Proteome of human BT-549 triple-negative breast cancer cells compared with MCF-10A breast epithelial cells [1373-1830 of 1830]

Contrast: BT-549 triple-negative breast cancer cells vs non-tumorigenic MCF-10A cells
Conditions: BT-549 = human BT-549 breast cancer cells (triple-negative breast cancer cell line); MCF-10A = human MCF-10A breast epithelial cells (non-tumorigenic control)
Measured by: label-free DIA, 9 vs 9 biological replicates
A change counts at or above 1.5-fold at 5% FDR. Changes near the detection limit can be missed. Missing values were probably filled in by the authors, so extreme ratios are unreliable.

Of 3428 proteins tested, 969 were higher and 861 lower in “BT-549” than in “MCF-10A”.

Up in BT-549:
ADNP (Activity-dependent neuroprotector homeobox protein): 2-fold; ATXN2 (Ataxin-2): 2-fold; HGH1 (Protein HGH1 homolog): 2-fold; NUP62 (Nuclear pore glycoprotein p62): 2-fold; QPCTL (Glutaminyl-peptide cyclotransferase-like protein): 2-fold; NCBP3 (Nuclear cap-binding protein subunit 3): 2-fold; SH3BGRL3 (SH3 domain-binding glutamic acid-rich-like protein 3): 2-fold; EIF4G3 (Eukaryotic translation initiation factor 4 gamma 3): 2-fold; HK2 (Hexokinase-2): 2-fold; POLD2 (DNA polymerase delta subunit 2): 2-fold; TRIP11 (Thyroid receptor-interacting protein 11): 2-fold; NXN (Nucleoredoxin): 2-fold; TUBA1A (Tubulin alpha-1A chain): 1.9-fold.
ADO (2-aminoethanethiol dioxygenase): 1.9-fold; CHMP2B (Charged multivesicular body protein 2b): 1.9-fold; QTRT1 (Queuine tRNA-ribosyltransferase catalytic subunit 1): 1.9-fold; HSPA14 (Heat shock 70 kDa protein 14): 1.9-fold; PPP6C (Serine/threonine-protein phosphatase 6 catalytic subunit): 1.9-fold; KIFC1 (Kinesin-like protein KIFC1): 1.9-fold; DHX36 (ATP-dependent DNA/RNA helicase DHX36): 1.9-fold; PTMS (Parathymosin): 1.9-fold; LAMP2 (Lysosome-associated membrane glycoprotein 2): 1.9-fold; CLIC1 (Chloride intracellular channel protein 1): 1.9-fold; TBRG4 (FAST kinase domain-containing protein 4): 1.9-fold; TJAP1 (Tight junction-associated protein 1): 1.9-fold; NCBP2 (Nuclear cap-binding protein subunit 2): 1.9-fold.
BCL10 (B-cell lymphoma/leukemia 10): 1.9-fold; AGTRAP (Type-1 angiotensin II receptor-associated protein): 1.9-fold; RER1 (Protein RER1): 1.9-fold; WDR5 (WD repeat-containing protein 5): 1.9-fold; NCKAP1 (Nck-associated protein 1): 1.9-fold; CCAR2 (Cell cycle and apoptosis regulator protein 2): 1.9-fold; PGM3 (Phosphoacetylglucosamine mutase): 1.9-fold; MLPH (Melanophilin): 1.9-fold; COLGALT1 (Procollagen galactosyltransferase 1): 1.9-fold; CDCP1 (CUB domain-containing protein 1): 1.9-fold; NMNAT1 (Nicotinamide/nicotinic acid mononucleotide adenylyltransferase 1): 1.9-fold; TRAFD1 (TRAF-type zinc finger domain-containing protein 1): 1.9-fold; STAT1 (Signal transducer and activator of transcription 1-alpha/beta): 1.9-fold.
DDX24 (ATP-dependent RNA helicase DDX24): 1.9-fold; LGALS1 (Galectin-1): 1.9-fold; UROD (Uroporphyrinogen decarboxylase): 1.9-fold; FLYWCH2 (FLYWCH family member 2): 1.9-fold; HOMER3 (Homer protein homolog 3): 1.9-fold; WDR44 (WD repeat-containing protein 44): 1.9-fold; PUM1 (Pumilio homolog 1): 1.9-fold; ANKFY1 (Rabankyrin-5): 1.9-fold; ARHGEF2 (Rho guanine nucleotide exchange factor 2): 1.9-fold; CEP170 (Centrosomal protein of 170 kDa): 1.9-fold; CNOT9 (CCR4-NOT transcription complex subunit 9): 1.9-fold; IPO5 (Importin-5): 1.9-fold; NECAP2 (Adaptin ear-binding coat-associated protein 2): 1.9-fold.
IGBP1 (Immunoglobulin-binding protein 1): 1.9-fold; PRKCSH (Glucosidase 2 subunit beta): 1.9-fold; PUS7 (Pseudouridylate synthase 7 homolog): 1.9-fold; SARS1 (Serine--tRNA ligase, cytoplasmic): 1.9-fold; HGS (Hepatocyte growth factor-regulated tyrosine kinase substrate): 1.9-fold; ATG3 (Ubiquitin-like-conjugating enzyme ATG3): 1.9-fold; HCFC1 (Host cell factor 1): 1.9-fold; PDLIM7 (PDZ and LIM domain protein 7): 1.8-fold; SMARCB1 (SWI/SNF-related matrix-associated actin-dependent regulator of chromatin subfamily B member 1): 1.8-fold; PTTG1IP (Pituitary tumor-transforming gene 1 protein-interacting protein): 1.8-fold; CBX5 (Chromobox protein homolog 5): 1.8-fold; KLC2 (Kinesin light chain 2): 1.8-fold; CHAMP1 (Chromosome alignment-maintaining phosphoprotein 1): 1.8-fold.
DDX50 (ATP-dependent RNA helicase DDX50): 1.8-fold; HM13 (Signal peptide peptidase): 1.8-fold; CAV1 (Caveolin-1): 1.8-fold; MRI1 (Methylthioribose-1-phosphate isomerase): 1.8-fold; TUBB3 (Tubulin beta-3 chain): 1.8-fold; NF2 (Merlin): 1.8-fold; HBS1L (HBS1-like protein): 1.8-fold; GRHPR (Glyoxylate reductase/hydroxypyruvate reductase): 1.8-fold; RAB27B (Ras-related protein Rab-27B): 1.8-fold; CIRBP (Cold-inducible RNA-binding protein): 1.8-fold; CORO1C (Coronin-1C): 1.8-fold; NANS (N-acetylneuraminate-9-phosphate synthase): 1.8-fold; NUP214 (Nuclear pore complex protein Nup214): 1.8-fold.
TPM4 (Tropomyosin alpha-4 chain): 1.8-fold; WDR48 (WD repeat-containing protein 48): 1.8-fold; GPKOW (G-patch domain and KOW motifs-containing protein): 1.8-fold; DHX16 (Pre-mRNA-splicing factor ATP-dependent RNA helicase DHX16): 1.8-fold; NAP1L1 (Nucleosome assembly protein 1-like 1): 1.8-fold; PRPS2 (Ribose-phosphate pyrophosphokinase 2): 1.8-fold; NCAPD2 (Condensin complex subunit 1): 1.8-fold; PAK2 (Serine/threonine-protein kinase PAK 2): 1.8-fold; NFKBIB (NF-kappa-B inhibitor beta): 1.8-fold; FKBP2 (Peptidyl-prolyl cis-trans isomerase FKBP2): 1.8-fold; MTCH1 (Mitochondrial carrier homolog 1): 1.8-fold; RPA2 (Replication protein A 32 kDa subunit): 1.8-fold; SMC4 (Structural maintenance of chromosomes protein 4): 1.8-fold.
TBCA (Tubulin-specific chaperone A): 1.8-fold; DCTN1 (Dynactin subunit 1): 1.8-fold; RASA1 (Ras GTPase-activating protein 1): 1.8-fold; NFKB2 (Nuclear factor NF-kappa-B p100 subunit): 1.8-fold; PRRC2C (Protein PRRC2C): 1.8-fold; TRIR (Telomerase RNA component interacting RNase): 1.8-fold; ZRANB2 (Zinc finger Ran-binding domain-containing protein 2): 1.8-fold; BICD2 (Protein bicaudal D homolog 2): 1.8-fold; ANXA5 (Annexin A5): 1.8-fold; VCP (Transitional endoplasmic reticulum ATPase): 1.8-fold; TRMT112 (Multifunctional methyltransferase subunit TRM112-like protein): 1.8-fold; PDXDC1 (Pyridoxal-dependent decarboxylase domain-containing protein 1): 1.8-fold; GNAI3 (Guanine nucleotide-binding protein G(i) subunit alpha-3): 1.8-fold.
COASY (Bifunctional coenzyme A synthase): 1.8-fold; PDLIM2 (PDZ and LIM domain protein 2): 1.8-fold; Q6ZSR9 (Uncharacterized protein FLJ45252): 1.8-fold; TOMM34 (Mitochondrial import receptor subunit TOM34): 1.8-fold; EDF1 (Endothelial differentiation-related factor 1): 1.8-fold; SERPINE2 (Glia-derived nexin): 1.8-fold; FTL (Ferritin light chain): 1.8-fold; USP9X (Ubiquitin carboxyl-terminal hydrolase 9X): 1.8-fold; MFF (Mitochondrial fission factor): 1.8-fold; H1-0 (Histone H1.0): 1.8-fold; PSME2 (Proteasome activator complex subunit 2): 1.8-fold; CNOT3 (CCR4-NOT transcription complex subunit 3): 1.8-fold; SUMF2 (Inactive C-alpha-formylglycine-generating enzyme 2): 1.7-fold.
TOP2B (DNA topoisomerase 2-beta): 1.7-fold; EDC3 (Enhancer of mRNA-decapping protein 3): 1.7-fold; VAMP3 (Vesicle-associated membrane protein 3): 1.7-fold; PPIG (Peptidyl-prolyl cis-trans isomerase G): 1.7-fold; IK (Protein Red): 1.7-fold; NUDC (Nuclear migration protein nudC): 1.7-fold; SMC2 (Structural maintenance of chromosomes protein 2): 1.7-fold; SHC1 (SHC-transforming protein 1): 1.7-fold; ENO1 (Alpha-enolase): 1.7-fold; ELOVL1 (Very long chain fatty acid elongase 1): 1.7-fold; TIA1 (Cytotoxic granule associated RNA binding protein TIA1): 1.7-fold; ITGB1 (Integrin beta-1): 1.7-fold; HNRNPLL (Heterogeneous nuclear ribonucleoprotein L-like): 1.7-fold.
PRKAR1A (cAMP-dependent protein kinase type I-alpha regulatory subunit): 1.7-fold; RFC4 (Replication factor C subunit 4): 1.7-fold; PRDX1 (Peroxiredoxin-1): 1.7-fold; GMPPB (Mannose-1-phosphate guanylyltransferase catalytic subunit beta): 1.7-fold; PTGR1 (Prostaglandin reductase 1): 1.7-fold; ACSL4 (Long-chain-fatty-acid--CoA ligase 4): 1.7-fold; UBE3C (Ubiquitin-protein ligase E3C): 1.7-fold; SEPTIN10 (Septin-10): 1.7-fold; RACGAP1 (Rac GTPase-activating protein 1): 1.7-fold; SLC38A2 (Sodium-coupled neutral amino acid symporter 2): 1.7-fold; NUDCD3 (NudC domain-containing protein 3): 1.7-fold; CSE1L (Exportin-2): 1.7-fold; CTPS1 (CTP synthase 1): 1.7-fold.
DBNL (Drebrin-like protein): 1.7-fold; PGD (6-phosphogluconate dehydrogenase, decarboxylating): 1.7-fold; NCOA5 (Nuclear receptor coactivator 5): 1.7-fold; PSAT1 (Phosphoserine aminotransferase): 1.7-fold; TP53BP1 (TP53-binding protein 1): 1.7-fold; FTO (Alpha-ketoglutarate-dependent dioxygenase FTO): 1.7-fold; PAIP1 (Polyadenylate-binding protein-interacting protein 1): 1.7-fold; GLO1 (Lactoylglutathione lyase): 1.7-fold; PCBD1 (Pterin-4-alpha-carbinolamine dehydratase): 1.7-fold; DNAJA1 (DnaJ homolog subfamily A member 1): 1.7-fold; MYO1C (Unconventional myosin-Ic): 1.7-fold; ZNF622 (Cytoplasmic 60S subunit biogenesis factor ZNF622): 1.7-fold; LRRC47 (Leucine-rich repeat-containing protein 47): 1.7-fold.
CCDC6 (Coiled-coil domain-containing protein 6): 1.7-fold; TBC1D2 (TBC1 domain family member 2A): 1.7-fold; CBX3 (Chromobox protein homolog 3): 1.7-fold; PYCR3 (Pyrroline-5-carboxylate reductase 3): 1.7-fold; NRDC (Nardilysin): 1.7-fold; DCTPP1 (dCTP pyrophosphatase 1): 1.7-fold; ACTR1A (Alpha-centractin): 1.7-fold; DCTN4 (Dynactin subunit 4): 1.7-fold; TRIP13 (Pachytene checkpoint protein 2 homolog): 1.7-fold; MBOAT7 (Membrane-bound acylglycerophosphatidylinositol O-acyltransferase MBOAT7): 1.7-fold; EPB41L2 (Band 4.1-like protein 2): 1.7-fold; WDR1 (WD repeat-containing protein 1): 1.7-fold; EHBP1 (EH domain-binding protein 1): 1.7-fold.
PTK2 (Focal adhesion kinase 1): 1.7-fold; VPS53 (Vacuolar protein sorting-associated protein 53 homolog): 1.7-fold; YTHDF3 (YTH domain-containing family protein 3): 1.7-fold; ACTN4 (Alpha-actinin-4): 1.6-fold; ARFIP1 (Arfaptin-1): 1.6-fold; COPE (Coatomer subunit epsilon): 1.6-fold; EXOSC8 (Exosome complex component RRP43): 1.6-fold; ELMO2 (Engulfment and cell motility protein 2): 1.6-fold; FLOT1 (Flotillin-1): 1.6-fold; RPA1 (Replication protein A 70 kDa DNA-binding subunit): 1.6-fold; AHCTF1 (Protein ELYS): 1.6-fold; IMPA1 (Inositol monophosphatase 1): 1.6-fold; RAB34 (Ras-related protein Rab-34): 1.6-fold.
ACTL6A (Actin-like protein 6A): 1.6-fold; DCUN1D5 (DCN1-like protein 5): 1.6-fold; RBM12 (RNA-binding protein 12): 1.6-fold; TMA7 (Translation machinery-associated protein 7): 1.6-fold; MAVS (Mitochondrial antiviral-signaling protein): 1.6-fold; AFG2A (ATPase family gene 2 protein homolog A): 1.6-fold; SRGAP2 (SLIT-ROBO Rho GTPase-activating protein 2): 1.6-fold; GNG12 (Guanine nucleotide-binding protein G(I)/G(S)/G(O) subunit gamma-12): 1.6-fold; RAPH1 (Ras-associated and pleckstrin homology domains-containing protein 1): 1.6-fold; TXLNA (Alpha-taxilin): 1.6-fold; PPP2CB (Serine/threonine-protein phosphatase 2A catalytic subunit beta isoform): 1.6-fold; GOLGA3 (Golgin subfamily A member 3): 1.6-fold; MAGT1 (Dolichyl-diphosphooligosaccharide--protein glycosyltransferase subunit MAGT1): 1.6-fold.
TXNDC17 (Thioredoxin domain-containing protein 17): 1.6-fold; PDCD5 (Programmed cell death protein 5): 1.6-fold; PPP6R3 (Serine/threonine-protein phosphatase 6 regulatory subunit 3): 1.6-fold; PMVK (Phosphomevalonate kinase): 1.6-fold; DNAJB6 (DnaJ homolog subfamily B member 6): 1.6-fold; FKBP1A (Peptidyl-prolyl cis-trans isomerase FKBP1A): 1.6-fold; HDAC2 (Histone deacetylase 2): 1.6-fold; PFN1 (Profilin-1): 1.6-fold; ADPRS (ADP-ribosylhydrolase ARH3): 1.6-fold; CSNK2A1 (Casein kinase II subunit alpha): 1.6-fold; MSN (Moesin): 1.6-fold; PSMG1 (Proteasome assembly chaperone 1): 1.6-fold; IGF2BP3 (Insulin-like growth factor 2 mRNA-binding protein 3): 1.6-fold.
TUBB6 (Tubulin beta-6 chain): 1.6-fold; CFAP20 (Cilia- and flagella-associated protein 20): 1.6-fold; MDC1 (Mediator of DNA damage checkpoint protein 1): 1.6-fold; TUBB (Tubulin beta chain): 1.6-fold; VPS26A (Vacuolar protein sorting-associated protein 26A): 1.6-fold; SUB1 (Activated RNA polymerase II transcriptional coactivator p15): 1.6-fold; UBA3 (NEDD8-activating enzyme E1 catalytic subunit): 1.6-fold; CDC73 (Parafibromin): 1.6-fold; PPP1CC (Serine/threonine-protein phosphatase PP1-gamma catalytic subunit): 1.6-fold; NUDT5 (ADP-sugar pyrophosphatase): 1.6-fold; DDI2 (Protein DDI1 homolog 2): 1.6-fold; MAP1S (Microtubule-associated protein 1S): 1.6-fold; ZNF512 (Zinc finger protein 512): 1.6-fold.
ASNS (Asparagine synthetase [glutamine-hydrolyzing]): 1.6-fold; TMSB10 (Thymosin beta-10): 1.6-fold; VTI1B (Vesicle transport through interaction with t-SNAREs homolog 1B): 1.6-fold; CD99 (CD99 antigen): 1.6-fold; YLPM1 (YLP motif-containing protein 1): 1.6-fold; MTA3 (Metastasis-associated protein MTA3): 1.6-fold; WBP11 (WW domain-binding protein 11): 1.6-fold; TUBA4A (Tubulin alpha-4A chain): 1.6-fold; XRN2 (5'-3' exoribonuclease 2): 1.6-fold; HDGFL2 (Hepatoma-derived growth factor-related protein 2): 1.6-fold; ZC3H4 (Zinc finger CCCH domain-containing protein 4): 1.6-fold; WFS1 (Wolframin): 1.6-fold; RNMT (mRNA cap guanine-N(7) methyltransferase): 1.6-fold.
RBM22 (Pre-mRNA-splicing factor RBM22): 1.6-fold; RBMS1 (RNA-binding motif, single-stranded-interacting protein 1): 1.6-fold; ARFGAP1 (ADP-ribosylation factor GTPase-activating protein 1): 1.6-fold; SEC16A (Protein transport protein Sec16A): 1.6-fold; RNF14 (E3 ubiquitin-protein ligase RNF14): 1.6-fold; NIBAN2 (Protein Niban 2): 1.6-fold; RNF214 (RING finger protein 214): 1.5-fold; BCAP31 (B-cell receptor-associated protein 31): 1.5-fold; CDC37 (Hsp90 co-chaperone Cdc37): 1.5-fold; ACIN1 (Apoptotic chromatin condensation inducer in the nucleus): 1.5-fold; AIP (AH receptor-interacting protein): 1.5-fold; TBC1D23 (TBC1 domain family member 23): 1.5-fold; DCUN1D1 (DCN1-like protein 1): 1.5-fold.
MSH2 (DNA mismatch repair protein Msh2): 1.5-fold; UBE4A (Ubiquitin conjugation factor E4 A): 1.5-fold; LARP7 (La-related protein 7): 1.5-fold; ZC3H14 (Zinc finger CCCH domain-containing protein 14): 1.5-fold; DSTN (Destrin): 1.5-fold; VBP1 (Prefoldin subunit 3): 1.5-fold; SMC3 (Structural maintenance of chromosomes protein 3): 1.5-fold; KIF5B (Kinesin-1 heavy chain): 1.5-fold; MYH9 (Myosin-9): 1.5-fold; SNX17 (Sorting nexin-17): 1.5-fold; PFDN4 (Prefoldin subunit 4): 1.5-fold; RPRD1B (Regulation of nuclear pre-mRNA domain-containing protein 1B): 1.5-fold; STBD1 (Starch-binding domain-containing protein 1): 1.5-fold.
TMED1 (Transmembrane emp24 domain-containing protein 1): 1.5-fold; RBBP4 (Histone-binding protein RBBP4): 1.5-fold; ZC3HAV1 (Zinc finger CCCH-type antiviral protein 1): 1.5-fold; IRF3 (Interferon regulatory factor 3): 1.5-fold; ATXN10 (Ataxin-10): 1.5-fold; MSH6 (DNA mismatch repair protein Msh6): 1.5-fold; CLIC4 (Chloride intracellular channel protein 4): 1.5-fold; ARF4 (ADP-ribosylation factor 4): 1.5-fold; CHMP4B (Charged multivesicular body protein 4b): 1.5-fold; PSME1 (Proteasome activator complex subunit 1): 1.5-fold; EMC6 (ER membrane protein complex subunit 6): 1.5-fold; CC2D1A (Coiled-coil and C2 domain-containing protein 1A): 1.5-fold; TRIM47 (E3 ubiquitin-protein ligase TRIM47): 1.5-fold.
ABI1 (Abl interactor 1): 1.5-fold; GSS (Glutathione synthetase): 1.5-fold; PGAM1 (Phosphoglycerate mutase 1): 1.5-fold; HUWE1 (E3 ubiquitin-protein ligase HUWE1): 1.5-fold; TRIM28 (Transcription intermediary factor 1-beta): 1.5-fold; DDX10 (Probable ATP-dependent RNA helicase DDX10): 1.5-fold; SMARCA4 (SWI/SNF-related matrix-associated actin-dependent regulator of chromatin subfamily A member 4): 1.5-fold; CRK (Adapter molecule crk): 1.5-fold; YWHAQ (14-3-3 protein theta): 1.5-fold; H6PD (GDH/6PGL endoplasmic bifunctional protein): 1.5-fold.

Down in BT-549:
GCDH (Glutaryl-CoA dehydrogenase, mitochondrial): 1.9-fold; GLS (Glutaminase kidney isoform, mitochondrial): 1.9-fold; ZFYVE1 (Zinc finger FYVE domain-containing protein 1): 1.9-fold; SRP68 (Signal recognition particle subunit SRP68): 1.8-fold; H3-3A (Histone H3.3): 1.8-fold; CAPN1 (Calpain-1 catalytic subunit): 1.8-fold; CDK6 (Cyclin-dependent kinase 6): 1.8-fold; MDH1 (Malate dehydrogenase, cytoplasmic): 1.8-fold; UNC45A (Protein unc-45 homolog A): 1.8-fold; STRN3 (Striatin-3): 1.8-fold; TECR (Very-long-chain enoyl-CoA reductase): 1.8-fold; DDX56 (Probable ATP-dependent RNA helicase DDX56): 1.8-fold; TRIM16 (Tripartite motif-containing protein 16): 1.8-fold; SERF2 (Small EDRK-rich factor 2): 1.8-fold; PARP1 (Poly [ADP-ribose] polymerase 1): 1.8-fold; CISD2 (CDGSH iron-sulfur domain-containing protein 2): 1.8-fold; HEATR1 (HEAT repeat-containing protein 1): 1.8-fold; SACM1L (Phosphatidylinositol-3-phosphatase SAC1): 1.8-fold; HSPA9 (Stress-70 protein, mitochondrial): 1.8-fold; FAM98B (Protein FAM98B): 1.8-fold; CHCHD3 (MICOS complex subunit MIC19): 1.8-fold; CS (Citrate synthase, mitochondrial): 1.8-fold; TIMM50 (Mitochondrial import inner membrane translocase subunit TIM50): 1.8-fold; MPZL1 (Myelin protein zero-like protein 1): 1.8-fold.
NDUFAF3 (NADH dehydrogenase [ubiquinone] 1 alpha subcomplex assembly factor 3): 1.8-fold; RSRC2 (Arginine/serine-rich coiled-coil protein 2): 1.8-fold; NAXE (NAD(P)H-hydrate epimerase): 1.8-fold; SRP14 (Signal recognition particle 14 kDa protein): 1.8-fold; NDUFAF2 (NADH dehydrogenase [ubiquinone] 1 alpha subcomplex assembly factor 2): 1.8-fold; TNFAIP2 (Tumor necrosis factor alpha-induced protein 2): 1.8-fold; NIPSNAP2 (Protein NipSnap homolog 2): 1.8-fold; POLR2B (DNA-directed RNA polymerase II subunit RPB2): 1.8-fold; PXN (Paxillin): 1.8-fold; TNKS1BP1 (182 kDa tankyrase-1-binding protein): 1.8-fold; SDHA (Succinate dehydrogenase [ubiquinone] flavoprotein subunit, mitochondrial): 1.8-fold; EXOC4 (Exocyst complex component 4): 1.8-fold; CDKN2AIP (CDKN2A-interacting protein): 1.8-fold; RPS6KA3 (Ribosomal protein S6 kinase alpha-3): 1.8-fold; RPL14 (Large ribosomal subunit protein eL14): 1.7-fold; EZR (Ezrin): 1.7-fold; MIA3 (Transport and Golgi organization protein 1 homolog): 1.7-fold; MCCC2 (Methylcrotonoyl-CoA carboxylase beta chain, mitochondrial): 1.7-fold; PPIC (Peptidyl-prolyl cis-trans isomerase C): 1.7-fold; RPL35A (Large ribosomal subunit protein eL33): 1.7-fold; CUL5 (Cullin-5): 1.7-fold; EIF3F (Eukaryotic translation initiation factor 3 subunit F): 1.7-fold; RBM26 (RNA-binding protein 26): 1.7-fold; DHCR24 (Delta(24)-sterol reductase): 1.7-fold.
TFAM (Transcription factor A, mitochondrial): 1.7-fold; PSEN2 (Presenilin-2): 1.7-fold; WDR43 (WD repeat-containing protein 43): 1.7-fold; IAH1 (Isoamyl acetate-hydrolyzing esterase 1 homolog): 1.7-fold; NOP16 (Nucleolar protein 16): 1.7-fold; SF3B3 (Splicing factor 3B subunit 3): 1.7-fold; ALG9 (Alpha-1,2-mannosyltransferase ALG9): 1.7-fold; FECH (Ferrochelatase, mitochondrial): 1.7-fold; NPTN (Neuroplastin): 1.7-fold; PELP1 (Proline-, glutamic acid- and leucine-rich protein 1): 1.7-fold; CDK9 (Cyclin-dependent kinase 9): 1.7-fold; AK2 (Adenylate kinase 2, mitochondrial): 1.7-fold; MDH2 (Malate dehydrogenase, mitochondrial): 1.7-fold; CKAP4 (Cytoskeleton-associated protein 4): 1.7-fold; RAB3GAP1 (Rab3 GTPase-activating protein catalytic subunit): 1.7-fold; FIS1 (Mitochondrial fission 1 protein): 1.7-fold; PTBP1 (Polypyrimidine tract-binding protein 1): 1.7-fold; RPL15 (Large ribosomal subunit protein eL15): 1.7-fold; PLOD2 (Procollagen-lysine,2-oxoglutarate 5-dioxygenase 2): 1.7-fold; ANXA4 (Annexin A4): 1.7-fold; TRIM25 (E3 ubiquitin/ISG15 ligase TRIM25): 1.7-fold; TOMM70 (Mitochondrial import receptor subunit TOM70): 1.7-fold; ACAT1 (Acetyl-CoA acetyltransferase, mitochondrial): 1.7-fold; SPCS2 (Signal peptidase complex subunit 2): 1.7-fold.
NHERF1 (Na(+)/H(+) exchange regulatory cofactor NHE-RF1): 1.7-fold; THUMPD1 (THUMP domain-containing protein 1): 1.7-fold; TOR1AIP1 (Torsin-1A-interacting protein 1): 1.7-fold; GLRX3 (Glutaredoxin-3): 1.7-fold; AK1 (Adenylate kinase isoenzyme 1): 1.7-fold; ABCB10 (ATP-binding cassette sub-family B member 10, mitochondrial): 1.7-fold; SCCPDH (Saccharopine dehydrogenase-like oxidoreductase): 1.7-fold; ECHDC1 (Ethylmalonyl-CoA decarboxylase): 1.7-fold; RTN4 (Reticulon-4): 1.7-fold; PLCB3 (1-phosphatidylinositol 4,5-bisphosphate phosphodiesterase beta-3): 1.7-fold; FLII (Protein flightless-1 homolog): 1.7-fold; RPL37 (Large ribosomal subunit protein eL37): 1.7-fold; TUFM (Elongation factor Tu, mitochondrial): 1.7-fold; ALDH1B1 (Aldehyde dehydrogenase X, mitochondrial): 1.7-fold; PGRMC1 (Membrane-associated progesterone receptor component 1): 1.7-fold; CSNK1A1 (Casein kinase I isoform alpha): 1.7-fold; PRKAA1 (5'-AMP-activated protein kinase catalytic subunit alpha-1): 1.7-fold; EPRS1 (Bifunctional glutamate/proline--tRNA ligase): 1.7-fold; PMPCB (Mitochondrial-processing peptidase subunit beta): 1.7-fold; ALDH7A1 (Alpha-aminoadipic semialdehyde dehydrogenase): 1.7-fold; WDR33 (pre-mRNA 3' end processing protein WDR33): 1.6-fold; IDE (Insulin-degrading enzyme): 1.6-fold; USP47 (Ubiquitin carboxyl-terminal hydrolase 47): 1.6-fold; ANP32E (Acidic leucine-rich nuclear phosphoprotein 32 family member E): 1.6-fold.
DHTKD1 (2-oxoadipate dehydrogenase complex component E1): 1.6-fold; LACTB (Serine beta-lactamase-like protein LACTB, mitochondrial): 1.6-fold; RHOT2 (Mitochondrial Rho GTPase 2): 1.6-fold; TOLLIP (Toll-interacting protein): 1.6-fold; CCDC47 (PAT complex subunit CCDC47): 1.6-fold; LMNB2 (Lamin-B2): 1.6-fold; PYCARD (Apoptosis-associated speck-like protein containing a CARD): 1.6-fold; SLC16A1 (Monocarboxylate transporter 1): 1.6-fold; TAP1 (Antigen peptide transporter 1): 1.6-fold; BMS1 (Ribosome biogenesis protein BMS1 homolog): 1.6-fold; NEMF (Ribosome quality control complex subunit NEMF): 1.6-fold; ZC3H15 (Zinc finger CCCH domain-containing protein 15): 1.6-fold; ABCC1 (Multidrug resistance-associated protein 1): 1.6-fold; TNIP1 (TNFAIP3-interacting protein 1): 1.6-fold; PHF5A (PHD finger-like domain-containing protein 5A): 1.6-fold; TRMT5 (tRNA (guanine(37)-N(1))-methyltransferase): 1.6-fold; PPP1R2 (Protein phosphatase inhibitor 2): 1.6-fold; ISOC1 (Isochorismatase domain-containing protein 1): 1.6-fold; DDT (D-dopachrome decarboxylase): 1.6-fold; PTPN1 (Tyrosine-protein phosphatase non-receptor type 1): 1.6-fold; CARS1 (Cysteine--tRNA ligase, cytoplasmic): 1.6-fold; TMOD3 (Tropomodulin-3): 1.6-fold; SAAL1 (Protein SAAL1): 1.6-fold; WDR74 (WD repeat-containing protein 74): 1.6-fold.
EIF2B4 (Translation initiation factor eIF2B subunit delta): 1.6-fold; JAGN1 (Protein jagunal homolog 1): 1.6-fold; RRP8 (Ribosomal RNA-processing protein 8): 1.6-fold; MRPS27 (Small ribosomal subunit protein mS27): 1.6-fold; EPS15 (Epidermal growth factor receptor substrate 15): 1.6-fold; CTSB (Cathepsin B): 1.6-fold; COA6 (Cytochrome c oxidase assembly factor 6 homolog): 1.6-fold; UQCRH (Cytochrome b-c1 complex subunit 6, mitochondrial): 1.6-fold; NDUFAB1 (Acyl carrier protein, mitochondrial): 1.6-fold; BLVRA (Biliverdin reductase A): 1.6-fold; TMED9 (Transmembrane emp24 domain-containing protein 9): 1.6-fold; RAB3D (Ras-related protein Rab-3D): 1.6-fold; RPL10A (Large ribosomal subunit protein uL1): 1.6-fold; UCHL3 (Ubiquitin carboxyl-terminal hydrolase isozyme L3): 1.6-fold; PPA1 (Inorganic pyrophosphatase): 1.6-fold; RAD23A (UV excision repair protein RAD23 homolog A): 1.6-fold; PDCD10 (Programmed cell death protein 10): 1.6-fold; TMX4 (Thioredoxin-related transmembrane protein 4): 1.6-fold; TLN2 (Talin-2): 1.6-fold; RPL31 (Large ribosomal subunit protein eL31): 1.6-fold; RPL28 (Large ribosomal subunit protein eL28): 1.6-fold; NCLN (BOS complex subunit NCLN): 1.6-fold; PTGES2 (Prostaglandin E synthase 2): 1.6-fold; FAM162A (Protein FAM162A): 1.6-fold.
RPL23A (Large ribosomal subunit protein uL23): 1.6-fold; RPL18A (Large ribosomal subunit protein eL20): 1.5-fold; RPL36AL (Ribosomal protein eL42-like): 1.5-fold; NENF (Neudesin): 1.5-fold; CSTF2T (Cleavage stimulation factor subunit 2 tau variant): 1.5-fold; RPL11 (Large ribosomal subunit protein uL5): 1.5-fold; TIMM44 (Mitochondrial import inner membrane translocase subunit TIM44): 1.5-fold; LSM8 (U6 snRNA-associated Sm-like protein LSm8): 1.5-fold; HLA-C (HLA class I histocompatibility antigen, C alpha chain): 1.5-fold; AQR (RNA helicase aquarius): 1.5-fold; RPL8 (Large ribosomal subunit protein uL2): 1.5-fold; PACSIN3 (Protein kinase C and casein kinase substrate in neurons protein 3): 1.5-fold; AGL (Glycogen debranching enzyme): 1.5-fold; TMED10 (Transmembrane emp24 domain-containing protein 10): 1.5-fold; PRP4K (Serine/threonine-protein kinase PRP4 homolog): 1.5-fold; DNTTIP2 (Deoxynucleotidyltransferase terminal-interacting protein 2): 1.5-fold; SUPV3L1 (ATP-dependent RNA helicase SUPV3L1, mitochondrial): 1.5-fold; ATP6V1G1 (V-type proton ATPase subunit G 1): 1.5-fold; COX5A (Cytochrome c oxidase subunit 5A, mitochondrial): 1.5-fold; IQGAP1 (Ras GTPase-activating-like protein IQGAP1): 1.5-fold; FASTKD5 (FAST kinase domain-containing protein 5, mitochondrial): 1.5-fold; IPO9 (Importin-9): 1.5-fold; RPL17 (Large ribosomal subunit protein uL22): 1.5-fold; RPL27 (Large ribosomal subunit protein eL27): 1.5-fold.
EIF3L (Eukaryotic translation initiation factor 3 subunit L): 1.5-fold; CSTF3 (Cleavage stimulation factor subunit 3): 1.5-fold; EIF2B1 (Translation initiation factor eIF2B subunit alpha): 1.5-fold; RPL18 (Large ribosomal subunit protein eL18): 1.5-fold; ATP1A1 (Sodium/potassium-transporting ATPase subunit alpha-1): 1.5-fold; RPL13A (Large ribosomal subunit protein uL13): 1.5-fold; RPLP2 (Large ribosomal subunit protein P2): 1.5-fold.